rCG_63044 (RCG63044), Rattus norvegicus [A6HV08]

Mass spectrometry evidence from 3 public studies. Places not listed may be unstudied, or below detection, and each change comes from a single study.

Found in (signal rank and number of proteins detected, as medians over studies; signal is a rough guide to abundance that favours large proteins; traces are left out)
* biotube graft; #530 of 1600 (1 study)
* INS-1E cells; #920 of 2500 (1 study)
* visual cortex; #1100 of 1900 (1 study)